## Ccr5, C-C chemokine receptor type 5, Mus musculus

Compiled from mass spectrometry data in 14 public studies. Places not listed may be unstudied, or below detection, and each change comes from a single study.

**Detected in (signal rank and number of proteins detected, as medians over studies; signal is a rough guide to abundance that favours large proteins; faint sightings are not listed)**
spinal cord macrophages: #3700 of 8400 (1 study)
microglia: #3500 of 6700 (2 studies, 3100 to 3900)
cytotoxic T cells: #3600 of 6600 (1 study)
bone marrow-derived macrophages: #3900 of 6400 (2 studies, 3500 to 4300)
cultured microglia: #4400 of 7000 (1 study)

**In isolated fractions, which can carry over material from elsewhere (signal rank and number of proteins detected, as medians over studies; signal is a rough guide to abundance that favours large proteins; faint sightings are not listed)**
T-cell blasts, T-cell immunological synaptosomes: #430 of 3300 (1 study)
T-cell blasts, exosomes: #550 of 3100 (1 study)

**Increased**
Myc knockout vs control, in splenic follicular B cells from mice, sorted and activated in culture with anti-IgM and IL-4 for 24 h: 2.7× (n=3)
Compound 27 Elovl1 inhibitor (7 days) vs vehicle, in membrane fraction of bone marrow cells from INR leukemic mice co-cultured with bone marrow endothelial cells: 3.9× (n=3)
Dot1l knockout vs wild type, in mouse CD8 T cells activated and expanded in culture for 8 days: 2× (n=4)
SGC-0946 vs DMSO, in mouse CD8 T cells activated and expanded in culture for 8 days: 2.8× (n=4)
CDAHFD vs regular chow, in liver of mice: quantified only in CDAHFD (n=6)
hypoxia vs normoxia, wild type, in murine T cells: 3× (n=4)
IL-1β and IL-23 (psoriatic) vs IL-7 alone (homeostatic), in in vitro-expanded IL-17-producing γδ T cells from mouse lymph nodes: 2.1× (n=12)

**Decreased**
CCDC134 knockout vs control sgRen, in Hoxb8-immortalized myeloid progenitors from C57BL/6 mice differentiated into macrophages in culture: 2× (n=4)
APP NL-G-F knock-in vs wild type, 12 months old, in CD11b-positive microglia isolated from cerebrum of mice: 1.6× (n=3)

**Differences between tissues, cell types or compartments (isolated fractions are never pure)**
TIS vs parental cell lysate, in Mus musculus T-cell blasts: 4.9× higher (n=3)
exosomes vs parental cell lysate, in Mus musculus T-cell blasts: 56× higher (n=3)
TIS vs parental cell lysate, in Mus musculus T-cell blasts: 120× higher (n=3)
exosomes vs parental cell lysate, in Mus musculus T-cell blasts: 21× higher (n=3)